Cavia porcellus Rab-GAP TBC domain-containing protein (TBC1D15)

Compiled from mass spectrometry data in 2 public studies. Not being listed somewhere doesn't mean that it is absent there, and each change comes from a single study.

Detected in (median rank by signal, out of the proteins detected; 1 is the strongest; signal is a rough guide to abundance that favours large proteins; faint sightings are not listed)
- sclera	no. 2100 of 6100 (1 study)
- choroid	no. 3000 of 6700 (1 study)
- retina	no. 4400 of 6600 (1 study)

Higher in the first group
- aortic constriction plus isoproterenol heart failure vs sham control, in left ventricle free wall of guinea pig hearts: 1.5x (n=4)